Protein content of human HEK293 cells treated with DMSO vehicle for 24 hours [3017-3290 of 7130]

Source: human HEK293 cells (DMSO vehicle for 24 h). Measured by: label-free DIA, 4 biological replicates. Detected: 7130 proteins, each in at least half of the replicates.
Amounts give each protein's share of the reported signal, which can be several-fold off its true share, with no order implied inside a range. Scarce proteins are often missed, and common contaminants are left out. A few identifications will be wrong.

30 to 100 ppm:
- Costars family protein ABRACL (ABRACL)
- N(4)-(beta-N-acetylglucosaminyl)-L-asparaginase (AGA)
- Axin interactor, dorsalization-associated protein (AIDA)
- A-kinase anchor protein 17A (AKAP17A)
- Delta-1-pyrroline-5-carboxylate dehydrogenase, mitochondrial (ALDH4A1)
- Dol-P-Glc:Glc(2)Man(9)GlcNAc(2)-PP-Dol alpha-1,2-glucosyltransferase (ALG10/ALG10B)
- Ankyrin repeat and MYND domain-containing protein 2 (ANKMY2)
- Gamma-secretase subunit APH-1A (APH1A)
- Brefeldin A-inhibited guanine nucleotide-exchange protein 1 (ARFGEF1)
- ADP-ribosylation factor-like protein 6-interacting protein 4 (ARL6IP4)
- Isoaspartyl peptidase/L-asparaginase (ASRGL1)
- Renin receptor (ATP6AP2)
- BPTF-associated chromatin complex component 1 (BACC1)
- Branched-chain-amino-acid aminotransferase, mitochondrial (BCAT2)
- 2-oxoisovalerate dehydrogenase subunit alpha, mitochondrial (BCKDHA)
- Branched-chain alpha-ketoacid dehydrogenase kinase (BCKDK)
- Mitochondrial chaperone BCS1 (BCS1L)
- Myc box-dependent-interacting protein 1 (BIN1)
- Biorientation of chromosomes in cell division protein 1-like 1 (BOD1L1)
- BolA-like protein 1 (BOLA1)
- Bisphosphoglycerate mutase (BPGM)
- Integrator complex assembly factor BRAT1 (BRAT1)
- Ribosome biogenesis protein BRX1 homolog (BRIX1)
- Peripheral plasma membrane protein CASK (CASK)
- Caspase-3 (CASP3)
- Coiled-coil domain-containing protein 25 (CCDC25)
- Coiled-coil domain-containing protein 93 (CCDC93)
- Cyclin-A2 (CCNA2)
- T-complex protein 1 subunit zeta-2 (CCT6B)
- Phosphatidate cytidylyltransferase 2 (CDS2)
- Chromatin assembly factor 1 subunit A (CHAF1A)
- Small ribosomal subunit protein mS37 (CHCHD1)
- Chromodomain-helicase-DNA-binding protein 2 (CHD2)
- Protein capicua homolog (CIC)
- CLIP-associating protein 2 (CLASP2)
- Protein CMSS1 (CMSS1)
- CCR4-NOT transcription complex subunit 3 (CNOT3)
- COMM domain-containing protein 4 (COMMD4)
- Cytochrome c oxidase subunit 7A2-like, mitochondrial (COX7A2L)
- Protein disulfide isomerase CRELD2 (CRELD2)
- Quinone oxidoreductase-like protein 1 (CRYZL1)
- Cleavage stimulation factor subunit 2 tau variant (CSTF2T)
- Cytoplasmic tRNA 2-thiolation protein 2 (CTU2)
- Cytochrome b-245 light chain (CYBA)
- Death domain-associated protein 6 (DAXX)
- Dynactin subunit 4 (DCTN4)
- Desumoylating isopeptidase 1 (DESI1)
- Pre-mRNA-splicing factor ATP-dependent RNA helicase PRP16 (DHX38)
- DnaJ homolog subfamily C member 5 (DNAJC5)
- Aspartyl aminopeptidase (DNPEP)
- Dedicator of cytokinesis protein 7 (DOCK7)
- Dedicator of cytokinesis protein 9 (DOCK9)
- Dolichyldiphosphatase 1 (DOLPP1)
- Dynein light chain 2, cytoplasmic (DYNLL2)
- Polycomb protein EED (EED)
- Elongation factor-like GTPase 1 (EFL1)
- Elongin-A (ELOA)
- Very long chain fatty acid elongase 5 (ELOVL5)
- Elongator complex protein 3 (ELP3)
- ER membrane protein complex subunit 8 (EMC8)
- Epidermal growth factor receptor substrate 15 (EPS15)
- DNA excision repair protein ERCC-6-like (ERCC6L)
- Exocyst complex component 2 (EXOC2)
- Exocyst complex component 5 (EXOC5)
- Constitutive coactivator of PPAR-gamma-like protein 1 (FAM120A)
- Soluble lamin-associated protein of 75 kDa (FAM169A)
- Fanconi anemia group D2 protein (FANCD2)
- FGFR1 oncogene partner 2 (FGFR1OP2)
- Filamin-A-interacting protein 1 (FILIP1)
- Forkhead box protein K2 (FOXK2)
- Protein FRA10AC1 (FRA10AC1)
- Fibronectin type III and SPRY domain-containing protein 1 (FSD1)
- Frataxin, mitochondrial (FXN)
- Gigaxonin (GAN)
- 1,4-alpha-glucan-branching enzyme (GBE1)
- 2-amino-3-ketobutyrate coenzyme A ligase, mitochondrial (GCAT)
- GRIP and coiled-coil domain-containing protein 2 (GCC2)
- DNA replication complex GINS protein PSF2 (GINS2)
- Glycine dehydrogenase (decarboxylating), mitochondrial (GLDC)
- GDP-mannose 4,6 dehydratase (GMDS)
- Geminin (GMNN)
- Golgin subfamily A member 3 (GOLGA3)
- Alanine aminotransferase 2 (GPT2)
- General transcription factor 3C polypeptide 2 (GTF3C2)
- Histone H1.0 (H1-0)
- HAUS augmin-like complex subunit 6 (HAUS6)
- HAUS augmin-like complex subunit 8 (HAUS8)
- Hypoxia-inducible factor 1-alpha inhibitor (HIF1AN)
- Heparan sulfate 2-O-sulfotransferase 1 (HS2ST1)
- Huntingtin (HTT)
- Interferon-induced protein with tetratricopeptide repeats 5 (IFIT5)
- 2-hydroxyacyl-CoA lyase 2 (ILVBL)
- Integrator complex subunit 3 (INTS3)
- Integrator complex subunit 4 (INTS4)
- Intersectin-1 (ITSN1)
- Kinesin-like protein KIF22 (KIF22)
- Kelch domain-containing protein 4 (KLHDC4)
- Protein KRI1 homolog (KRI1)
- Protein KTI12 homolog (KTI12)
- L-2-hydroxyglutarate dehydrogenase, mitochondrial (L2HGDH)
- Laminin subunit beta-1 (LAMB1)
- Ragulator complex protein LAMTOR1 (LAMTOR1)
- Ragulator complex protein LAMTOR3 (LAMTOR3)
- LEM domain-containing protein 2 (LEMD2)
- RNA polymerase-associated protein LEO1 (LEO1)
- DNA ligase 3 (LIG3)
- Lysophosphatidylcholine acyltransferase 1 (LPCAT1)
- Leucine-rich repeat-containing protein 57 (LRRC57)
- Large subunit GTPase 1 homolog (LSG1)
- Mitotic spindle assembly checkpoint protein MAD1 (MAD1L1)
- Melanoma-associated antigen D1 (MAGED1)
- Dual specificity mitogen-activated protein kinase kinase 3 (MAP2K3)
- MAP7 domain-containing protein 3 (MAP7D3)
- Mitogen-activated protein kinase 12 (MAPK12)
- MAP/microtubule affinity-regulating kinase 3 (MARK3)
- Membrane-bound acylglycerophosphatidylinositol O-acyltransferase MBOAT7 (MBOAT7)
- Mapk-regulated corepressor-interacting protein 1 (MCRIP1)
- MTOR-associated protein MEAK7 (MEAK7)
- Enoyl-[acyl-carrier-protein] reductase, mitochondrial (MECR)
- Mediator of RNA polymerase II transcription subunit 25 (MED25)
- Menin (MEN1)
- MAX gene-associated protein (MGA)
- Microsomal glutathione S-transferase 2 (MGST2)
- Cyanocobalamin reductase / alkylcobalamin dealkylase (MMACHC)
- ER membrane protein complex subunit 5 (MMGT1)
- Multiple myeloma tumor-associated protein 2 (MMTAG2)
- Adenylyltransferase and sulfurtransferase MOCS3 (MOCS3)
- M-phase phosphoprotein 8 (MPHOSPH8)
- 55 kDa erythrocyte membrane protein (MPP1)
- MAGUK p55 subfamily member 2 (MPP2)
- Myelin protein zero-like protein 1 (MPZL1)
- Small ribosomal subunit protein uS11m (MRPS11)
- Small ribosomal subunit protein uS14m (MRPS14)
- NADH-ubiquinone oxidoreductase chain 4 (MT-ND4)
- Serine/threonine-protein kinase mTOR (MTOR)
- Metaxin-2 (MTX2)
- Unconventional myosin-Ic (MYO1C)
- NEDD4-binding protein 1 (N4BP1)
- Gamma-soluble NSF attachment protein (NAPG)
- Condensin-2 complex subunit D3 (NCAPD3)
- Condensin-2 complex subunit G2 (NCAPG2)
- Cysteine desulfurase (NFS1)
- MKI67 FHA domain-interacting nucleolar phosphoprotein (NIFK)
- 60S ribosome subunit biogenesis protein NIP7 homolog (NIP7)
- Nucleolar complex protein 4 homolog (NOC4L)
- Nucleolar protein 14 (NOP14)
- Nuclear receptor 2C2-associated protein (NR2C2AP)
- Nuclear receptor-binding protein (NRBP1)
- Ribosome biogenesis protein NSA2 homolog (NSA2)
- 5-cytosine rRNA methyltransferase NSUN4 (NSUN4)
- Cytosolic 5'-nucleotidase 3A (NT5C3A)
- Cytosolic Fe-S cluster assembly factor NUBP1 (NUBP1)
- Tudor-interacting repair regulator protein (NUDT16L1)
- ADP-ribose pyrophosphatase, mitochondrial (NUDT9)
- Nucleoporin p58/p45 (NUP58)
- 2-oxoglutarate dehydrogenase complex component E1 (OGDH)
- Dynamin-like GTPase OPA1, mitochondrial (OPA1)
- Palladin (PALLD)
- Propionyl-CoA carboxylase alpha chain, mitochondrial (PCCA)
- PCNA-associated factor (PCLAF)
- Ethanolamine-phosphate cytidylyltransferase (PCYT2)
- Peptide deformylase, mitochondrial (PDF)
- Polyhomeotic-like protein 2 (PHC2)
- PHD finger protein 23 (PHF23)
- Histone lysine demethylase PHF8 (PHF8)
- GPI-anchor transamidase component PIGT (PIGT)
- PIN2/TERF1-interacting telomerase inhibitor 1 (PINX1)
- Procollagen-lysine,2-oxoglutarate 5-dioxygenase 1 (PLOD1)
- GDP-fucose protein O-fucosyltransferase 2 (POFUT2)
- DNA polymerase subunit gamma-1 (POLG)
- DNA-directed RNA polymerase II subunit RPB7 (POLR2G)
- Peptidyl-prolyl cis-trans isomerase-like 3 (PPIL3)
- Palmitoyl-protein thioesterase 1 (PPT1)
- Phosphoribosyl pyrophosphate synthase-associated protein 1 (PRPSAP1)
- Prostaglandin reductase 2 (PTGR2)
- Periodic tryptophan protein 2 homolog (PWP2)
- Ras-related protein Rab-39A (RAB39A)
- Rab3 GTPase-activating protein catalytic subunit (RAB3GAP1)
- Ras-related protein Rab-5B (RAB5B)
- GEL complex subunit OPTI (RAB5IF)
- RAD51-associated protein 1 (RAD51AP1)
- RNA-binding protein 27 (RBM27)
- RNA-binding protein 33 (RBM33)
- RalBP1-associated Eps domain-containing protein 1 (REPS1)
- Reticulophagy regulator 3 (RETREG3)
- Receptor-interacting serine/threonine-protein kinase 1 (RIPK1)
- E3 ubiquitin-protein ligase RNF181 (RNF181)
- Ribosomal protein S6 kinase alpha-1 (RPS6KA1)
- Ras-related GTP-binding protein A (RRAGA/RRAGB)
- Syndecan-2 (SDC2)
- Succinate dehydrogenase [ubiquinone] cytochrome b small subunit, mitochondrial (SDHD)
- Protein transport protein Sec23B (SEC23B)
- Sestrin-2 (SESN2)
- Actin-histidine N-methyltransferase (SETD3)
- Splicing factor, suppressor of white-apricot homolog (SFSWAP)
- Sideroflexin-2 (SFXN2)
- Sideroflexin-4 (SFXN4)
- Sphingosine-1-phosphate lyase 1 (SGPL1)
- Endophilin-A3 (SH3GL3)
- Leucine-rich repeat protein SHOC-2 (SHOC2)
- Spindle and kinetochore-associated protein 3 (SKA3)
- Sodium-coupled neutral amino acid symporter 1 (SLC38A1)
- Anion exchange protein 2 (SLC4A2/SLC4A3)
- Mothers against decapentaplegic homolog 5 (SMAD5)
- Stromal membrane-associated protein 1 (SMAP1)
- SWI/SNF-related matrix-associated actin-dependent regulator of chromatin subfamily D member 2 (SMARCD2)
- Synaptosomal-associated protein 23 (SNAP23)
- Sorting nexin-9 (SNX9)
- Spastin (SPAST)
- Cytospin-A (SPECC1L)
- Spatacsin (SPG11)
- Maspardin (SPG21)
- SLIT-ROBO Rho GTPase-activating protein 2 (SRGAP2/SRGAP1)
- Signal recognition particle 19 kDa protein (SRP19)
- Signal transducing adapter molecule 1 (STAM)
- Metalloreductase STEAP3 (STEAP3)
- Serine/threonine-protein kinase 32C (STK32C)
- Striatin-3 (STRN3)
- Striatin-4 (STRN4)
- Syntaxin-17 (STX17)
- Syntaxin-5 (STX5)
- Surfeit locus protein 6 (SURF6)
- TGF-beta-activated kinase 1 and MAP3K7-binding protein 1 (TAB1)
- Deoxyribonuclease TATDN1 (TATDN1)
- TBC1 domain family member 9B (TBC1D9B)
- Tubulin-specific chaperone D (TBCD)
- Transducin beta-like protein 2 (TBL2)
- Tudor and KH domain-containing protein (TDRKH)
- THO complex subunit 6 (THOC6)
- Putative divalent cation/proton antiporter TMEM165 (TMEM165)
- Proton-transporting V-type ATPase complex assembly regulator TMEM9 (TMEM9)
- Trafficking protein particle complex subunit 1 (TRAPPC1)
- Trafficking protein particle complex subunit 2-like protein (TRAPPC2L)
- tRNA methyltransferase 10 homolog A (TRMT10A)
- tRNA (uracil-5-)-methyltransferase homolog A (TRMT2A)
- tRNA (guanine(37)-N(1))-methyltransferase (TRMT5)
- Transformation/transcription domain-associated protein (TRRAP)
- Tetratricopeptide repeat protein 27 (TTC27)
- Tetratricopeptide repeat protein 38 (TTC38)
- Dual specificity protein kinase TTK (TTK)
- Tubulin alpha chain-like 3 (TUBAL3)
- Gamma-tubulin complex component 3 (TUBGCP3)
- Tumor suppressor candidate 2 (TUSC2)
- UDP-N-acetylhexosamine pyrophosphorylase-like protein 1 (UAP1L1)
- Ubiquitin-conjugating enzyme E2 G2 (UBE2G2)
- Ubiquitin-conjugating enzyme E2 H (UBE2H)
- Regulator of nonsense transcripts 2 (UPF2)
- Ubiquitin carboxyl-terminal hydrolase 11 (USP11)
- Ubiquitin carboxyl-terminal hydrolase 16 (USP16)
- Ubiquitin carboxyl-terminal hydrolase 34 (USP34)
- Ubiquitin carboxyl-terminal hydrolase 48 (USP48)
- U3 small nucleolar RNA-associated protein 14 homolog A (UTP14A)
- Vitamin K epoxide reductase complex subunit 1-like protein 1 (VKORC1L1)
- Vacuolar protein sorting-associated protein 33B (VPS33B)
- Vacuolar protein sorting-associated protein 45 (VPS45)
- WD repeat and FYVE domain-containing protein 1 (WDFY1)
- WD repeat-containing protein 41 (WDR41)
- WD repeat-containing protein 54 (WDR54)
- WD repeat-containing protein 70 (WDR70)
- Protein Wiz (WIZ)
- Protein wntless homolog (WLS)
- Serine/threonine-protein kinase WNK1 (WNK1)
- Exportin-4 (XPO4)
- Splicing factor YJU2 (YJU2)
- Ubiquitin thioesterase OTU1 (YOD1)
- Zinc finger C2HC domain-containing protein 1A (ZC2HC1A)
- E3 ubiquitin-protein ligase ZFP91 (ZFP91)
- Zinc finger MIZ domain-containing protein 1 (ZMIZ1)
- Zinc finger MIZ domain-containing protein 2 (ZMIZ2)
- Zinc finger protein 24 (ZNF24)
- Zinc finger protein 318 (ZNF318)
- Zinc finger protein 384 (ZNF384)
- E3 SUMO-protein ligase ZNF451 (ZNF451)
- Protein ZNRD2 (ZNRD2)